Title: Protein content of the cytosolic fraction of cerebral cortex from adult male wild-type mice (1 to 240 of 8178)

This is the soluble fraction of adult mouse cortex: the supernatant left after nuclei, debris and synaptosomes were pelleted by differential centrifugation. The animals were wild-type controls in a study of mice lacking Chordin-like 1 (Chrdl1), a BMP antagonist secreted by astrocytes that influences synapse maturation.

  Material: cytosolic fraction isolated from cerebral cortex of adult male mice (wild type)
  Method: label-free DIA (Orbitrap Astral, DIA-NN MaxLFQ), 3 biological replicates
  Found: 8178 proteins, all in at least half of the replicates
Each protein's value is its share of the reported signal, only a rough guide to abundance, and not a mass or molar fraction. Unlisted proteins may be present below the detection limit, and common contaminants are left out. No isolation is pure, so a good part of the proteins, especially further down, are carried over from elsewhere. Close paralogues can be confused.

{"Gene": "Actb", "Protein id": "P60710", "Amount (ppm)": 34000}
{"Gene": "Tubb3", "Protein id": "Q9ERD7", "Amount (ppm)": 31000}
{"Gene": "Tuba1c", "Protein id": "P68373", "Amount (ppm)": 27000}
{"Gene": "Actg1", "Protein id": "P63260", "Amount (ppm)": 20000}
{"Gene": "Gapdh", "Protein id": "P16858", "Amount (ppm)": 19000}
{"Gene": "Tuba4a", "Protein id": "P68368", "Amount (ppm)": 19000}
{"Gene": "Tubb5", "Protein id": "P99024", "Amount (ppm)": 18000}
{"Gene": "Tubb4a", "Protein id": "Q9D6F9", "Amount (ppm)": 16000}
{"Gene": "Ckb", "Protein id": "Q04447", "Amount (ppm)": 15000}
{"Gene": "Ywhae", "Protein id": "P62259", "Amount (ppm)": 11000}
{"Gene": "Ywhaz", "Protein id": "P63101", "Amount (ppm)": 10000}
{"Gene": "Tubb2a", "Protein id": "Q7TMM9", "Amount (ppm)": 9700}
{"Gene": "Hbb-bs", "Protein id": "Hbb-bs", "Amount (ppm)": 8700}
{"Gene": "Dpysl2", "Protein id": "O08553", "Amount (ppm)": 7800}
{"Gene": "Ywhah", "Protein id": "P68510", "Amount (ppm)": 7300}
{"Gene": "Hba", "Protein id": "P01942", "Amount (ppm)": 7100}
{"Gene": "Tubb6", "Protein id": "Q922F4", "Amount (ppm)": 7100}
{"Gene": "Tubb4b", "Protein id": "P68372", "Amount (ppm)": 7100}
{"Gene": "Camk2a", "Protein id": "P11798", "Amount (ppm)": 6500}
{"Gene": "Mdh1", "Protein id": "P14152", "Amount (ppm)": 6300}
{"Gene": "Eno1", "Protein id": "P17182", "Amount (ppm)": 6000}
{"Gene": "Hba-a1", "Protein id": "Hba-a1", "Amount (ppm)": 5500}
{"Gene": "Glul", "Protein id": "P15105", "Amount (ppm)": 5200}
{"Gene": "Pkm", "Protein id": "P52480", "Amount (ppm)": 5000}
{"Gene": "Hspa8", "Protein id": "P63017", "Amount (ppm)": 4800}
{"Gene": "Tpi1", "Protein id": "P17751", "Amount (ppm)": 4800}
{"Gene": "Eef1a1", "Protein id": "P10126", "Amount (ppm)": 4700}
{"Gene": "Cfl1", "Protein id": "P18760", "Amount (ppm)": 4600}
{"Gene": "Aldoa", "Protein id": "P05064", "Amount (ppm)": 4400}
{"Gene": "Pgam1", "Protein id": "Q9DBJ1", "Amount (ppm)": 4400}
{"Gene": "Uchl1", "Protein id": "Q9R0P9", "Amount (ppm)": 4200}
{"Gene": "Pgk1", "Protein id": "P09411", "Amount (ppm)": 4100}
{"Gene": "Aldoc", "Protein id": "P05063", "Amount (ppm)": 4100}
{"Gene": "Atp1a3", "Protein id": "Q6PIC6", "Amount (ppm)": 4100}
{"Gene": "Ldhb", "Protein id": "P16125", "Amount (ppm)": 3800}
{"Gene": "Atp1b1", "Protein id": "P14094", "Amount (ppm)": 3800}
{"Gene": "Ywhag", "Protein id": "P61982", "Amount (ppm)": 3700}
{"Gene": "Ppia", "Protein id": "P17742", "Amount (ppm)": 3600}
{"Gene": "Eno2", "Protein id": "P17183", "Amount (ppm)": 3500}
{"Gene": "Hsp90aa1", "Protein id": "P07901", "Amount (ppm)": 3400}
{"Gene": "Arf5", "Protein id": "P84084", "Amount (ppm)": 3000}
{"Gene": "Rps27a", "Protein id": "P62983", "Amount (ppm)": 3000}
{"Gene": "Pebp1", "Protein id": "P70296", "Amount (ppm)": 2900}
{"Gene": "Got1", "Protein id": "P05201", "Amount (ppm)": 2700}
{"Gene": "Tuba3a", "Protein id": "P05214", "Amount (ppm)": 2600}
{"Gene": "Thy1", "Protein id": "P01831", "Amount (ppm)": 2500}
{"Gene": "Actg2", "Protein id": "P63268", "Amount (ppm)": 2500}
{"Gene": "Arf1", "Protein id": "P84078", "Amount (ppm)": 2500}
{"Gene": "Hsp90ab1", "Protein id": "P11499", "Amount (ppm)": 2400}
{"Gene": "Slc1a2", "Protein id": "P43006", "Amount (ppm)": 2400}
{"Gene": "Cltc", "Protein id": "Q68FD5", "Amount (ppm)": 2400}
{"Gene": "Syp", "Protein id": "Q62277", "Amount (ppm)": 2300}
{"Gene": "Sod1", "Protein id": "P08228", "Amount (ppm)": 2300}
{"Gene": "Gpi", "Protein id": "P06745", "Amount (ppm)": 2300}
{"Gene": "Nme1", "Protein id": "P15532", "Amount (ppm)": 2300}
{"Gene": "Ldha", "Protein id": "P06151", "Amount (ppm)": 2300}
{"Gene": "Rps11", "Protein id": "P62281", "Amount (ppm)": 2200}
{"Gene": "Eef1a2", "Protein id": "P62631", "Amount (ppm)": 2100}
{"Gene": "Ppp3ca", "Protein id": "P63328", "Amount (ppm)": 2100}
{"Gene": "Gstm1", "Protein id": "P10649", "Amount (ppm)": 2100}
{"Gene": "Gdi1", "Protein id": "P50396", "Amount (ppm)": 2000}
{"Gene": "Rab33b", "Protein id": "O35963", "Amount (ppm)": 2000}
{"Gene": "Gstp1", "Protein id": "P19157", "Amount (ppm)": 1900}
{"Gene": "Gpm6a", "Protein id": "P35802", "Amount (ppm)": 1900}
{"Gene": "Gstm5", "Protein id": "P48774", "Amount (ppm)": 1900}
{"Gene": "Syn1", "Protein id": "O88935", "Amount (ppm)": 1800}
{"Gene": "Nsf", "Protein id": "P46460", "Amount (ppm)": 1800}
{"Gene": "Atp6v1a", "Protein id": "P50516", "Amount (ppm)": 1700}
{"Gene": "Gnb1", "Protein id": "P62874", "Amount (ppm)": 1700}
{"Gene": "Gdi2", "Protein id": "Q61598", "Amount (ppm)": 1700}
{"Gene": "Slc25a4", "Protein id": "P48962", "Amount (ppm)": 1700}
{"Gene": "Sptan1", "Protein id": "P16546", "Amount (ppm)": 1700}
{"Gene": "Synj1", "Protein id": "Q8CHC4", "Amount (ppm)": 1700}
{"Gene": "Ppp2r1a", "Protein id": "Q76MZ3", "Amount (ppm)": 1600}
{"Gene": "Prdx2", "Protein id": "Q61171", "Amount (ppm)": 1600}
{"Gene": "Dnm1", "Protein id": "P39053", "Amount (ppm)": 1600}
{"Gene": "Ywhaq", "Protein id": "P68254", "Amount (ppm)": 1600}
{"Gene": "Pfn2", "Protein id": "Q9JJV2", "Amount (ppm)": 1600}
{"Gene": "Mdh2", "Protein id": "P08249", "Amount (ppm)": 1600}
{"Gene": "Ywhab", "Protein id": "Q9CQV8", "Amount (ppm)": 1500}
{"Gene": "Syt1", "Protein id": "P46096", "Amount (ppm)": 1500}
{"Gene": "ALB", "Protein id": "ALB", "Amount (ppm)": 1500}
{"Gene": "Tubal3", "Protein id": "Q3UX10", "Amount (ppm)": 1500}
{"Gene": "Gna13", "Protein id": "P27601", "Amount (ppm)": 1500}
{"Gene": "Prdx6", "Protein id": "O08709", "Amount (ppm)": 1500}
{"Gene": "Camk2b", "Protein id": "P28652", "Amount (ppm)": 1400}
{"Gene": "Atp5f1b", "Protein id": "P56480", "Amount (ppm)": 1400}
{"Gene": "Ca2", "Protein id": "P00920", "Amount (ppm)": 1400}
{"Gene": "Vcp", "Protein id": "Q01853", "Amount (ppm)": 1400}
{"Gene": "Gnao1", "Protein id": "P18872", "Amount (ppm)": 1400}
{"Gene": "Map2", "Protein id": "P20357", "Amount (ppm)": 1300}
{"Gene": "Plp1", "Protein id": "P60202", "Amount (ppm)": 1300}
{"Gene": "Arhgdia", "Protein id": "Q99PT1", "Amount (ppm)": 1300}
{"Gene": "Rab3a", "Protein id": "P63011", "Amount (ppm)": 1300}
{"Gene": "Stxbp1", "Protein id": "O08599", "Amount (ppm)": 1300}
{"Gene": "Fkbp1a", "Protein id": "P26883", "Amount (ppm)": 1200}
{"Gene": "Slc1a3", "Protein id": "P56564", "Amount (ppm)": 1200}
{"Gene": "Calb1", "Protein id": "P12658", "Amount (ppm)": 1200}
{"Gene": "Uba1", "Protein id": "Q02053", "Amount (ppm)": 1200}
{"Gene": "Hspa4", "Protein id": "Q61316", "Amount (ppm)": 1200}
{"Gene": "Atp6v1b2", "Protein id": "P62814", "Amount (ppm)": 1200}
{"Gene": "Rtn3", "Protein id": "Q9ES97", "Amount (ppm)": 1200}
{"Gene": "Crmp1", "Protein id": "P97427", "Amount (ppm)": 1200}
{"Gene": "Hsp90b1", "Protein id": "P08113", "Amount (ppm)": 1200}
{"Gene": "Syn2", "Protein id": "Q64332", "Amount (ppm)": 1200}
{"Gene": "Fscn1", "Protein id": "Q61553", "Amount (ppm)": 1200}
{"Gene": "Dstn", "Protein id": "Q9R0P5", "Amount (ppm)": 1200}
{"Gene": "Ncdn", "Protein id": "Q9Z0E0", "Amount (ppm)": 1200}
{"Gene": "Map1lc3a", "Protein id": "Q91VR7", "Amount (ppm)": 1100}
{"Gene": "Tnr", "Protein id": "Q8BYI9", "Amount (ppm)": 1100}
{"Gene": "Pfkm", "Protein id": "P47857", "Amount (ppm)": 1100}
{"Gene": "Sh3gl2", "Protein id": "Q62420", "Amount (ppm)": 1100}
{"Gene": "Wdr1", "Protein id": "O88342", "Amount (ppm)": 1100}
{"Gene": "Acot7", "Protein id": "Q91V12", "Amount (ppm)": 1100}
{"Gene": "Pfkp", "Protein id": "Q9WUA3", "Amount (ppm)": 1100}
{"Gene": "Atp5f1a", "Protein id": "Q03265", "Amount (ppm)": 1100}
{"Gene": "Tkt", "Protein id": "P40142", "Amount (ppm)": 1000}
{"Gene": "Rtn1", "Protein id": "Q8K0T0", "Amount (ppm)": 1000}
{"Gene": "Rab3c", "Protein id": "P62823", "Amount (ppm)": 1000}
{"Gene": "Pacsin1", "Protein id": "Q61644", "Amount (ppm)": 1000}
{"Gene": "Pfn1", "Protein id": "P62962", "Amount (ppm)": 990}
{"Gene": "Rap1gds1", "Protein id": "E9Q912", "Amount (ppm)": 980}
{"Gene": "Map1a", "Protein id": "Q9QYR6", "Amount (ppm)": 970}
{"Gene": "Gda", "Protein id": "Q9R111", "Amount (ppm)": 970}
{"Gene": "Mbp", "Protein id": "P04370", "Amount (ppm)": 950}
{"Gene": "Ap2a2", "Protein id": "P17427", "Amount (ppm)": 930}
{"Gene": "Prdx5", "Protein id": "P99029", "Amount (ppm)": 920}
{"Gene": "Trap1", "Protein id": "Q9CQN1", "Amount (ppm)": 920}
{"Gene": "Cnp", "Protein id": "P16330", "Amount (ppm)": 900}
{"Gene": "Vdac1", "Protein id": "Q60932", "Amount (ppm)": 890}
{"Gene": "Cap1", "Protein id": "P40124", "Amount (ppm)": 890}
{"Gene": "Park7", "Protein id": "Q99LX0", "Amount (ppm)": 880}
{"Gene": "Atp6v1e1", "Protein id": "P50518", "Amount (ppm)": 870}
{"Gene": "Psma4", "Protein id": "Q9R1P0", "Amount (ppm)": 870}
{"Gene": "Mapt", "Protein id": "P10637", "Amount (ppm)": 870}
{"Gene": "Pdxk", "Protein id": "Q8K183", "Amount (ppm)": 850}
{"Gene": "Ak1", "Protein id": "Q9R0Y5", "Amount (ppm)": 850}
{"Gene": "Anp32a", "Protein id": "O35381", "Amount (ppm)": 850}
{"Gene": "Eno3", "Protein id": "P21550", "Amount (ppm)": 840}
{"Gene": "Eif4a2", "Protein id": "P10630", "Amount (ppm)": 830}
{"Gene": "Phyhip", "Protein id": "Q8K0S0", "Amount (ppm)": 830}
{"Gene": "Hk1", "Protein id": "P17710", "Amount (ppm)": 830}
{"Gene": "Mapk1", "Protein id": "P63085", "Amount (ppm)": 810}
{"Gene": "Fabp3", "Protein id": "P11404", "Amount (ppm)": 800}
{"Gene": "Atp1a1", "Protein id": "Q8VDN2", "Amount (ppm)": 800}
{"Gene": "Vsnl1", "Protein id": "P62761", "Amount (ppm)": 800}
{"Gene": "Prdx1", "Protein id": "P35700", "Amount (ppm)": 800}
{"Gene": "Otub1", "Protein id": "Q7TQI3", "Amount (ppm)": 800}
{"Gene": "Crym", "Protein id": "O54983", "Amount (ppm)": 800}
{"Gene": "Apoa1", "Protein id": "Q00623", "Amount (ppm)": 800}
{"Gene": "Snap91", "Protein id": "Q61548", "Amount (ppm)": 790}
{"Gene": "Stx1b", "Protein id": "P61264", "Amount (ppm)": 790}
{"Gene": "Got2", "Protein id": "P05202", "Amount (ppm)": 780}
{"Gene": "Ran", "Protein id": "P62827", "Amount (ppm)": 780}
{"Gene": "Mif", "Protein id": "P34884", "Amount (ppm)": 780}
{"Gene": "Aco2", "Protein id": "Q99KI0", "Amount (ppm)": 780}
{"Gene": "Hpca", "Protein id": "P84075", "Amount (ppm)": 770}
{"Gene": "Ckap5", "Protein id": "A2AGT5", "Amount (ppm)": 770}
{"Gene": "Prkcb", "Protein id": "P68404", "Amount (ppm)": 760}
{"Gene": "Tubb2b", "Protein id": "Q9CWF2", "Amount (ppm)": 760}
{"Gene": "Vamp2", "Protein id": "P63044", "Amount (ppm)": 750}
{"Gene": "Txn", "Protein id": "P10639", "Amount (ppm)": 750}
{"Gene": "Ndrg2", "Protein id": "Q9QYG0", "Amount (ppm)": 750}
{"Gene": "Syngr1", "Protein id": "O55100", "Amount (ppm)": 750}
{"Gene": "Akr1a1", "Protein id": "Q9JII6", "Amount (ppm)": 730}
{"Gene": "Ap2b1", "Protein id": "Q9DBG3", "Amount (ppm)": 720}
{"Gene": "Ube2n", "Protein id": "P61089", "Amount (ppm)": 710}
{"Gene": "Pafah1b2", "Protein id": "Q61206", "Amount (ppm)": 710}
{"Gene": "Pura", "Protein id": "P42669", "Amount (ppm)": 700}
{"Gene": "Esd", "Protein id": "Q9R0P3", "Amount (ppm)": 690}
{"Gene": "Sncb", "Protein id": "Q91ZZ3", "Amount (ppm)": 680}
{"Gene": "Cntn1", "Protein id": "P12960", "Amount (ppm)": 680}
{"Gene": "Snap25", "Protein id": "P60879", "Amount (ppm)": 680}
{"Gene": "Ube2v2", "Protein id": "Q9D2M8", "Amount (ppm)": 680}
{"Gene": "Pygb", "Protein id": "Q8CI94", "Amount (ppm)": 680}
{"Gene": "Eef2", "Protein id": "P58252", "Amount (ppm)": 680}
{"Gene": "Hsph1", "Protein id": "Q61699", "Amount (ppm)": 680}
{"Gene": "Ddah1", "Protein id": "Q9CWS0", "Amount (ppm)": 670}
{"Gene": "Napb", "Protein id": "P28663", "Amount (ppm)": 670}
{"Gene": "Phyhipl", "Protein id": "Q8BGT8", "Amount (ppm)": 670}
{"Gene": "Actn4", "Protein id": "P57780", "Amount (ppm)": 660}
{"Gene": "Rac1", "Protein id": "P63001", "Amount (ppm)": 660}
{"Gene": "Hectd4", "Protein id": "Hectd4", "Amount (ppm)": 660}
{"Gene": "Ppp2ca", "Protein id": "P63330", "Amount (ppm)": 650}
{"Gene": "Ap2m1", "Protein id": "P84091", "Amount (ppm)": 650}
{"Gene": "Cyrib", "Protein id": "Q921M7", "Amount (ppm)": 650}
{"Gene": "Hnrnpk", "Protein id": "P61979", "Amount (ppm)": 650}
{"Gene": "Calb2", "Protein id": "Q08331", "Amount (ppm)": 640}
{"Gene": "Rps10", "Protein id": "P63325", "Amount (ppm)": 640}
{"Gene": "Stip1", "Protein id": "Q60864", "Amount (ppm)": 640}
{"Gene": "Map6", "Protein id": "Q7TSJ2", "Amount (ppm)": 630}
{"Gene": "Ide", "Protein id": "Q9JHR7", "Amount (ppm)": 630}
{"Gene": "Ap2a1", "Protein id": "P17426", "Amount (ppm)": 620}
{"Gene": "Rab10", "Protein id": "P61027", "Amount (ppm)": 620}
{"Gene": "Tppp", "Protein id": "Q7TQD2", "Amount (ppm)": 620}
{"Gene": "Fth1", "Protein id": "P09528", "Amount (ppm)": 620}
{"Gene": "Rps7", "Protein id": "P62082", "Amount (ppm)": 610}
{"Gene": "Atp6v0c", "Protein id": "P63082", "Amount (ppm)": 610}
{"Gene": "Prkcg", "Protein id": "P63318", "Amount (ppm)": 610}
{"Gene": "Atp6v1h", "Protein id": "Q8BVE3", "Amount (ppm)": 600}
{"Gene": "Ptprz1", "Protein id": "B9EKR1", "Amount (ppm)": 600}
{"Gene": "Syngr3", "Protein id": "Q8R191", "Amount (ppm)": 600}
{"Gene": "Atp1a2", "Protein id": "Q6PIE5", "Amount (ppm)": 590}
{"Gene": "Hint1", "Protein id": "P70349", "Amount (ppm)": 590}
{"Gene": "Rpl13", "Protein id": "P47963", "Amount (ppm)": 590}
{"Gene": "Capza2", "Protein id": "P47754", "Amount (ppm)": 580}
{"Gene": "Idh3a", "Protein id": "Q9D6R2", "Amount (ppm)": 580}
{"Gene": "Rpl15", "Protein id": "Q9CZM2", "Amount (ppm)": 570}
{"Gene": "Ncam1", "Protein id": "P13595", "Amount (ppm)": 570}
{"Gene": "Rps16", "Protein id": "P14131", "Amount (ppm)": 570}
{"Gene": "Rab5c", "Protein id": "P35278", "Amount (ppm)": 560}
{"Gene": "Dynll2", "Protein id": "Q9D0M5", "Amount (ppm)": 560}
{"Gene": "Snca", "Protein id": "O55042", "Amount (ppm)": 560}
{"Gene": "Map2k1", "Protein id": "P31938", "Amount (ppm)": 560}
{"Gene": "Rps20", "Protein id": "P60867", "Amount (ppm)": 560}
{"Gene": "Pfkl", "Protein id": "P12382", "Amount (ppm)": 560}
{"Gene": "Sv2a", "Protein id": "Q9JIS5", "Amount (ppm)": 550}
{"Gene": "Bcan", "Protein id": "Q61361", "Amount (ppm)": 550}
{"Gene": "Rac3", "Protein id": "P60764", "Amount (ppm)": 550}
{"Gene": "Nme1nme2", "Protein id": "Nme1nme2", "Amount (ppm)": 550}
{"Gene": "Mtco2", "Protein id": "P00405", "Amount (ppm)": 540}
{"Gene": "Camkv", "Protein id": "Q3UHL1", "Amount (ppm)": 540}
{"Gene": "Mapre2", "Protein id": "Q8R001", "Amount (ppm)": 540}
{"Gene": "Napg", "Protein id": "Q9CWZ7", "Amount (ppm)": 540}
{"Gene": "Ckmt1", "Protein id": "P30275", "Amount (ppm)": 530}
{"Gene": "Coro1a", "Protein id": "O89053", "Amount (ppm)": 530}
{"Gene": "Slc25a3", "Protein id": "Q8VEM8", "Amount (ppm)": 520}
{"Gene": "Atp6v0a1", "Protein id": "Q9Z1G4", "Amount (ppm)": 520}
{"Gene": "Sptbn1", "Protein id": "Q62261", "Amount (ppm)": 520}
{"Gene": "Rpsa", "Protein id": "P14206", "Amount (ppm)": 520}
{"Gene": "Hmgb1", "Protein id": "P63158", "Amount (ppm)": 520}
{"Gene": "Eef1g", "Protein id": "Q9D8N0", "Amount (ppm)": 520}
{"Gene": "Rpl4", "Protein id": "Q9D8E6", "Amount (ppm)": 520}
{"Gene": "Arpc4", "Protein id": "P59999", "Amount (ppm)": 520}
{"Gene": "Calm1/Calm2/Calm3", "Protein id": "P0DP26", "Amount (ppm)": 510}
{"Gene": "Rpl14", "Protein id": "Q9CR57", "Amount (ppm)": 510}
{"Gene": "Rpl13a", "Protein id": "P19253", "Amount (ppm)": 510}
{"Gene": "Rpl7a", "Protein id": "P12970", "Amount (ppm)": 500}
{"Gene": "Rab6a", "Protein id": "P35279", "Amount (ppm)": 500}
{"Gene": "Scrn1", "Protein id": "Q9CZC8", "Amount (ppm)": 500}

Tubulins, actin, 14-3-3 proteins and glycolytic enzymes (GAPDH, enolase, pyruvate kinase, triosephosphate isomerase, phosphoglycerate kinase) dominate, as expected for a soluble brain fraction. Hemoglobin chains are near the top and come from blood retained in the tissue. Some membrane proteins such as the Na+/K+-ATPase are also present, so the fraction is not purely cytosolic.